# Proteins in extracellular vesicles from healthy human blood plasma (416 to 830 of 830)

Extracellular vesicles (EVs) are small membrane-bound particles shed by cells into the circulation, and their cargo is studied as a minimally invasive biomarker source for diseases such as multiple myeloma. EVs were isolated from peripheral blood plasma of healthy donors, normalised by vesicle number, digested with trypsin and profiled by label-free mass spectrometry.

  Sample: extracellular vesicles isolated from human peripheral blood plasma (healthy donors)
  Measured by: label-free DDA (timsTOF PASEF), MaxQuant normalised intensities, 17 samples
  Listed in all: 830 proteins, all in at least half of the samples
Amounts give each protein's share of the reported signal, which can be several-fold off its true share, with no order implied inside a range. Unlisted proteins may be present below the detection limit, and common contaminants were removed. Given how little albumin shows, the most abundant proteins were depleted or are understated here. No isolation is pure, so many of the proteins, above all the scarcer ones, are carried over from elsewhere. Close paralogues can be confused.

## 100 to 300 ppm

| gene name | usual location |
| --- | --- |
| ANXA1 | nucleus and cytoplasm |
| ATRN | cell membrane and secreted |
| BLMH | cytoplasm and cytoplasmic granule |
| BLVRB | cytoplasm |
| C7 | secreted and target cell membrane |
| CALM3/CALM2/CALM1 | cytoplasm and cytoskeleton |
| CAND1 | cytoplasm and nucleus |
| CFB | secreted and cell surface |
| CIB1 | membrane and cell membrane |
| CMTM5 | membrane |
| CTSD | lysosome and melanosome |
| CTSG | cell membrane and cytoplasmic granule |
| CYBB | cell membrane |
| ECE1 | cell membrane |
| EEF1B2 |  |
| EIF4A1/EIF4A2 | cytoplasm and perinuclear region |
| ESYT1 | endoplasmic reticulum and cell membrane |
| F11R | cell junction and tight junction |
| GPLD1 | secreted |
| GSTK1 | peroxisome |
| HADH | mitochondrion |
| HK1 | mitochondrion and cytoplasm |
| IGHV1-3 | secreted and cell membrane |
| IGHV3-23 | secreted and cell membrane |
| IGKV1-16 | secreted and cell membrane |
| IGKV2D-29/IGKV2-29/IGKV2D-26 | secreted and cell membrane |
| IGLV2-11 | secreted and cell membrane |
| ITGB2 | cell membrane and membrane raft |
| LAMP1 | lysosome and endosome membrane |
| M6PR | lysosome |
| MAPRE2 | cytoplasm and cytoskeleton |
| MPP1 | cell membrane and cell projection |
| OLFM4 | secreted and extracellular space |
| PCBP1 | nucleus and cytoplasm |
| PGLYRP2 | secreted and membrane |
| PHB1 | mitochondrion and nucleus |
| PPP1CB | cytoplasm and nucleus |
| PRKAR1A | cell membrane |
| PSMA6 | cytoplasm and nucleus |
| RAB21 | endoplasmic reticulum and Golgi |
| RAB5B | cell membrane and early endosome membrane |
| RAB8A | cell membrane and Golgi |
| RASGRP2 | cytoplasm and cytosol |
| SLC44A1 | cell membrane and mitochondrion |
| SMIM1 | cell membrane |
| TKT |  |
| TST | mitochondrion |
| TUFM | mitochondrion |
| TWF2 | cytoplasm and cytoskeleton |
| UBA1 | cytoplasm and mitochondrion |

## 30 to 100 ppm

| gene name | usual location |
| --- | --- |
| A1BG | secreted |
| ABHD16A | membrane |
| ABI1 | cytoplasm and nucleus |
| ACADVL | mitochondrion |
| ACTR1A | cytoplasm and cytoskeleton |
| ADD1 | cytoplasm and cytoskeleton |
| AKR7A2 | mitochondrion and Golgi |
| ALDH1A3 | cytoplasm |
| ANGPTL6 | secreted |
| ANO6 | cell membrane |
| ANPEP | cell membrane |
| ANXA11 | cytoplasm and melanosome |
| ANXA3 |  |
| ANXA7 |  |
| APOC2 | secreted |
| APOD | secreted |
| ARF6 | cytoplasm and cytosol |
| ARL6IP5 | endoplasmic reticulum and cell membrane |
| ATP1B3 | apical cell membrane and basolateral cell membrane |
| ATP5F1C | mitochondrion |
| ATP5MF | mitochondrion |
| ATP5PB | mitochondrion |
| ATP5PO | mitochondrion |
| ATP6V0D1 | membrane and lysosome |
| ATP6V1A | cytoplasm and cytosol |
| BANF1 | nucleus and chromosome |
| BCAP31 | endoplasmic reticulum |
| BCHE | secreted |
| BPGM |  |
| BRK1 | cytoplasm and cytoskeleton |
| BTK | cytoplasm and cell membrane |
| C8A | secreted and target cell membrane |
| CAPNS1 | cytoplasm and cell membrane |
| CCT2 | cytoplasm |
| CCT5 | cytoplasm and cytoskeleton |
| CCT6A | cytoplasm |
| CCT8 | cytoplasm and cytoskeleton |
| CD81 | cell membrane and basolateral cell membrane |
| CETP | secreted |
| CFP | secreted |
| CLIC4 | cytoplasm and cytoskeleton |
| COL6A3 | secreted and extracellular space |
| COMT | cytoplasm and cell membrane |
| CORO1B | cytoplasm and cytoskeleton |
| COX4I1 | mitochondrion |
| COX5B | mitochondrion |
| CPNE1 | nucleus and cytoplasm |
| CS | mitochondrion |
| CSK | cytoplasm and cell membrane |
| CTTN | cytoplasm and cytoskeleton |
| CYB5B | mitochondrion |
| CYC1 | mitochondrion |
| CYCS | mitochondrion |
| DAAM1 | cytoplasm and cytoskeleton |
| DBNL | cytoplasm and cytoskeleton |
| DNAJC13 | early endosome and early endosome membrane |
| DNHD1 | cell projection and cilium |
| DOK3 | cytoplasm and cell membrane |
| DPYSL2 | cytoplasm and cytosol |
| DSP | cell junction and desmosome |
| DYNLL1 | cytoplasm and cytoskeleton |
| EEF1G |  |
| ERP29 | endoplasmic reticulum and melanosome |
| ERP44 | endoplasmic reticulum |
| ETFA | mitochondrion |
| F12 | secreted |
| FCGR2A | cell membrane |
| FECH | mitochondrion |
| FHOD1 | cytoplasm and cytoskeleton |
| FYN | cytoplasm and nucleus |
| GDI1 | cytoplasm and Golgi |
| GLIPR2 | Golgi |
| GMFG |  |
| GNAZ | membrane |
| GNB4 |  |
| GNG5 | cell membrane |
| GOT2 | mitochondrion and cell membrane |
| H2BC14/H2BC15/H2BC9/… | nucleus and chromosome |
| H3-7 | nucleus and chromosome |
| HADHA | mitochondrion |
| HADHB | mitochondrion and endoplasmic reticulum |
| HPSE | lysosome and secreted |
| HSD17B10 | mitochondrion |
| HSD17B4 | peroxisome |
| HSPA9 | mitochondrion and nucleus |
| HSPE1 | mitochondrion |
| IDH1 | cytoplasm and cytosol |
| IGHV1-2 | secreted and cell membrane |
| IGHV1-46 | secreted and cell membrane |
| IGHV2-5 | secreted and cell membrane |
| IGHV2-70D/IGHV2-70 | secreted and cell membrane |
| IGHV3-13 | secreted and cell membrane |
| IGHV3-21 | secreted and cell membrane |
| IGHV3-49 | secreted and cell membrane |
| IGHV3-53/IGHV3-66 | secreted and cell membrane |
| IGKV1-13/IGKV1D-13 | secreted and cell membrane |
| IGKV1-27 | secreted and cell membrane |
| IGKV6-21 | secreted and cell membrane |
| IGLC7 | secreted and cell membrane |
| IGLV2-18 | secreted and cell membrane |
| IGLV2-8 | secreted and cell membrane |
| IGLV5-45/IGLV5-39 | secreted and cell membrane |
| IMMT | mitochondrion |
| IQGAP2 |  |
| ITGAM | cell membrane and membrane raft |
| JUP | cell junction and adherens junction |
| KIF2A | cytoplasm and cytoskeleton |
| KPNB1 | cytoplasm and nucleus |
| LASP1 | cytoplasm and cell cortex |
| LCN2 | secreted and cytoplasmic granule lumen |
| LCP1 | cytoplasm and cytoskeleton |
| LGALS9/LGALS9B/LGALS9C | cytoplasm and nucleus |
| LGALSL |  |
| LMAN2 | endoplasmic reticulum and Golgi |
| LPA |  |
| LRBA | cell membrane and endoplasmic reticulum |
| LTF | secreted and cytoplasmic granule |
| MAOB | mitochondrion |
| MAPRE1 | cytoplasm and cytoskeleton |
| MASP1 | secreted |
| MCU | mitochondrion |
| MFGE8 | membrane and secreted |
| MGLL | cytoplasm and cytosol |
| MLEC | endoplasmic reticulum |
| MPO | lysosome |
| MT-CO2 | mitochondrion |
| MVP | cytoplasm and nucleus |
| NCKAP1 | cell membrane and cell projection |
| NDUFS1 | mitochondrion |
| NIPSNAP3A | cytoplasm and cytosol |
| NNT | mitochondrion |
| P2RX1 | cell membrane |
| PAICS |  |
| PARK7 | cell membrane and cytoplasm |
| PCBP2/PCBP3 | nucleus and cytoplasm |
| PDCD6 | endoplasmic reticulum and cytoplasmic vesicle |
| PDE5A |  |
| PDLIM7 | cytoplasm and cytoskeleton |
| PGAM1 |  |
| PGD | cytoplasm |
| PLS3 | cytoplasm |
| PPIB | virion and endoplasmic reticulum |
| PPP1CC/PPP1CA | cytoplasm and nucleus |
| PPP2R1A | cytoplasm and nucleus |
| PRDX4 | cytoplasm and endoplasmic reticulum |
| PRKACB | cytoplasm and cell membrane |
| PSMA3 | cytoplasm and nucleus |
| PSMA5 | cytoplasm and nucleus |
| PSMA7/PSMA8 | cytoplasm and nucleus |
| PSMB1 | cytoplasm and nucleus |
| PSMB2 | cytoplasm and nucleus |
| PTPN6 | cytoplasm and nucleus |
| PTPRA | cell membrane and cell junction |
| PYGB |  |
| RAB18 | endoplasmic reticulum and Golgi |
| RAB1A | Golgi and endoplasmic reticulum |
| RAB2A | endoplasmic reticulum and melanosome |
| RAB8B | cell membrane and cytoplasmic vesicle |
| RDH11 | endoplasmic reticulum |
| RHOF | cell membrane and cytoplasm |
| RNH1 | cytoplasm and nucleus |
| ROCK2 | cytoplasm and cell membrane |
| RRAS | cell membrane |
| RTN2 | endoplasmic reticulum and sarcoplasmic reticulum membrane |
| RTN3 | endoplasmic reticulum and Golgi |
| S100A6 | nucleus and cytoplasm |
| SAR1A/SAR1B | endoplasmic reticulum and Golgi |
| SEC22B | endoplasmic reticulum and Golgi |
| SEPTIN11 | cytoplasm and cytoskeleton |
| SEPTIN2 | cytoplasm and cytoskeleton |
| SEPTIN7 | cytoplasm and chromosome |
| SERPINF2 | secreted |
| SERPING1 | secreted |
| SHBG | secreted |
| SLC1A5 | cell membrane and melanosome |
| SLC25A3 | mitochondrion |
| SLC25A6/SLC25A4 | mitochondrion and membrane |
| SLC2A4 | cell membrane and endomembrane system |
| SLC3A2 | apical cell membrane and cell membrane |
| SLC7A1 | cell membrane |
| SNCA | cytoplasm and membrane |
| SPARC | secreted and extracellular space |
| STEAP3 | endosome membrane |
| STIM1 | cell membrane and endoplasmic reticulum |
| STK24/STK25 | cytoplasm and nucleus |
| SUSD1 | membrane |
| SYTL4 | membrane and cell membrane |
| TALDO1 | nucleus and cytoplasm |
| TGFB1I1 | cell junction and focal adhesion |
| TICAM2/TMED7 | cytoplasm and Golgi |
| TMED10 | endoplasmic reticulum and Golgi |
| TMED9 | endoplasmic reticulum and Golgi |
| TMOD3 | cytoplasm and cytoskeleton |
| TMSB10 | cytoplasm and cytoskeleton |
| TPP1 | lysosome and melanosome |
| TREML1 | cell membrane and cytoplasm |
| TSPAN14 | cell membrane |
| TSPAN33 | cell membrane and cell junction |
| TTYH3 | cell membrane |
| TUBA3D/TUBA3C/TUBA3E | cytoplasm and cytoskeleton |
| UBA7 | cytoplasm and nucleus |
| UBASH3B | cytoplasm and nucleus |
| UGP2 | cytoplasm |
| UQCRB | mitochondrion |
| UQCRC1 | mitochondrion |
| UQCRC2 | mitochondrion |
| VDAC1 | mitochondrion and cell membrane |
| VDAC2 | mitochondrion and membrane |
| VIM | cytoplasm and cytoskeleton |
| VNN2 | cell membrane |
| VSIR | cell membrane |

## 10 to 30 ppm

| gene name | usual location |
| --- | --- |
| ALPL | cell membrane and extracellular vesicle membrane |
| ANXA4 | zymogen granule membrane |
| ANXA5 |  |
| APOA5 | secreted and early endosome |
| APRT | cytoplasm |
| ARAP1 | cytoplasm and Golgi |
| ARRB1 | cytoplasm and nucleus |
| ATIC | cytoplasm and cytosol |
| ATP2B4 | cell membrane and cell projection |
| ATP2C1 | Golgi |
| ATP5MG | mitochondrion |
| ATP6V0A1 | cytoplasmic vesicle and clathrin-coated vesicle membrane |
| BCAM | cell membrane |
| C6 | secreted and target cell membrane |
| CALD1 | cytoplasm and cytoskeleton |
| CAMP | secreted and vesicle |
| CCT4 | cytoplasm and melanosome |
| CCT7 | cytoplasm |
| CD14 | cell membrane and secreted |
| CD151 | cell membrane |
| CD163 | secreted and cell membrane |
| CD99 | membrane |
| CDC42BPB | cytoplasm and cell membrane |
| CHMP6 | endomembrane system and endosome membrane |
| CISD2 | endoplasmic reticulum and mitochondrion |
| CLEC1B | membrane |
| COTL1 | cytoplasm and cytoskeleton |
| CPN2 | secreted |
| CPNE3 | nucleus and cytoplasm |
| CPT1A | mitochondrion |
| CTSA | lysosome |
| CYFIP2 | cytoplasm and nucleus |
| CYRIB | membrane and mitochondrion |
| DCXR | membrane |
| DERA | cytoplasm and cytoplasmic granule |
| DHRS7 | endoplasmic reticulum |
| DMTN | cytoplasm and cytosol |
| DNM1L | cytoplasm and cytosol |
| DPP4 | secreted and cell membrane |
| EIF5AL1/EIF5A/EIF5A2 | cytoplasm and nucleus |
| ELANE | cytoplasmic vesicle and phagosome |
| EMD | nucleus |
| ERMAP | cell membrane and cytoplasm |
| ESYT2 | cell membrane and endoplasmic reticulum |
| EZR | apical cell membrane and cell projection |
| FABP5 | cytoplasm and nucleus |
| FASN | cytoplasm and melanosome |
| FBLN1 | secreted and extracellular space |
| FCER1G | cell membrane |
| FCGR3B | cell membrane and secreted |
| FCGRT | cell membrane and endosome membrane |
| FCN1 | secreted and cell membrane |
| FH | mitochondrion and cytoplasm |
| FYB1 | cytoplasm and nucleus |
| GARS1 | cytoplasm and cell projection |
| GATD3 | mitochondrion |
| GCA | cytoplasm and cytoplasmic granule membrane |
| GLUD1 | mitochondrion and endoplasmic reticulum |
| GNAI3 | cytoplasm and cell membrane |
| GNAS | cell membrane |
| GP6 | cell membrane |
| GPX4 | mitochondrion and cytoplasm |
| GRB2 | nucleus and cytoplasm |
| H2AC6/H2AC25/H2AC4/… | nucleus and chromosome |
| HABP2 | secreted |
| HINT2 | mitochondrion |
| HYOU1 | endoplasmic reticulum |
| IGHV3-38-3 | secreted and cell membrane |
| IGHV3-73 | secreted and cell membrane |
| IGKV1-12/IGKV1D-12 | secreted and cell membrane |
| IGKV3D-20 | secreted and cell membrane |
| IGLV3-27 | secreted and cell membrane |
| ITPR1 | endoplasmic reticulum and cytoplasmic vesicle |
| KRAS/HRAS | cell membrane and endomembrane system |
| LAP3 | cytoplasm |
| LRRC32 | cell membrane and cell surface |
| LRRC59 | microsome membrane and endoplasmic reticulum |
| LY6G6F | cell membrane |
| MYO1C | cytoplasm and nucleus |
| MYO1G | cell membrane and cell projection |
| NBEAL2 | endoplasmic reticulum |
| NUCB1 | Golgi and cytoplasm |
| PDCD10 | cytoplasm and Golgi |
| PDIA4 | endoplasmic reticulum and melanosome |
| PLXNB2 | cell membrane |
| PRKCSH | endoplasmic reticulum |
| PSMA1 | cytoplasm and nucleus |
| PSMA2 | cytoplasm and nucleus |
| PSMA4 | cytoplasm and nucleus |
| PSMD2 |  |
| QSOX1 | Golgi and secreted |
| RAB32 | mitochondrion and cytoplasmic vesicle |
| RHOG | cell membrane |
| ROCK1 | cytoplasm and cytoskeleton |
| RPSA | cell membrane and cytoplasm |
| S100A10 |  |
| SCAMP2 | Golgi and recycling endosome membrane |
| SEC11A/SEC11B | endoplasmic reticulum |
| SERPINA6 | secreted |
| SKAP2 | cytoplasm |
| SLC25A5 | mitochondrion and membrane |
| SPN | membrane and cell projection |
| SSR4 | endoplasmic reticulum |
| ST13/ST13P4/ST13P5 | cytoplasm |
| STIP1 | cytoplasm and nucleus |
| STOML2 | cell membrane and mitochondrion |
| TBCA | cytoplasm and cytoskeleton |
| TMT1A | lipid droplet and endoplasmic reticulum |
| TMX1 | endoplasmic reticulum and mitochondrion |
| TSPAN15 | cell membrane and late endosome membrane |
| TXNDC5 | endoplasmic reticulum |
| TYMP |  |
| VAMP3/VAMP2 | early endosome membrane and recycling endosome membrane |
| VAMP8 | lysosome and early endosome membrane |

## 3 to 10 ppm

| gene | usual location |
| --- | --- |
| ACSL1 | mitochondrion and peroxisome |
| ADH5 | cytoplasm |
| ADSL |  |
| AFM | secreted |
| APMAP | membrane |
| ASPH | endoplasmic reticulum and sarcoplasmic reticulum membrane |
| CD38 | cell surface and membrane |
| CEMIP | nucleus and cytoplasm |
| CSTB | cytoplasm and nucleus |
| DDOST | endoplasmic reticulum |
| DNM2 | cytoplasm and cytoskeleton |
| ERLIN2 | endoplasmic reticulum |
| GGT5 | membrane |
| GSPT1 |  |
| HNRNPA2B1 | nucleus and nucleoplasm |
| ITIH3 | secreted |
| LMAN1 | endoplasmic reticulum and Golgi |
| MAPK1 | cytoplasm and cytoskeleton |
| MME | cell membrane |
| MMP9 | secreted and extracellular space |
| MYH10 | cell projection and lamellipodium |
| MYLK | cytoplasm and cell projection |
| NCLN | endoplasmic reticulum |
| PLTP | secreted and nucleus |
| SDHA | mitochondrion |
| SERPINA4 | secreted |
| SERPINH1 | endoplasmic reticulum |
| SFXN3 | mitochondrion |
| SPCS2 | endoplasmic reticulum |
| STT3B | endoplasmic reticulum |

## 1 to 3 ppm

| gene | usual location |
| --- | --- |
| AOC3 | cell membrane |
| CES1 | endoplasmic reticulum and cytoplasm |
| EFEMP1 | secreted and extracellular space |
| MGST1 | endoplasmic reticulum and mitochondrion |
| PABPC1 | cytoplasm and stress granule |
| PARP4 | cytoplasm and nucleus |
| SAA1 | secreted |
| SRI | cytoplasm and sarcoplasmic reticulum membrane |

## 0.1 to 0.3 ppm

| gene | usual location |
| --- | --- |
| FBN1 | secreted and extracellular space |
| PM20D1 | secreted |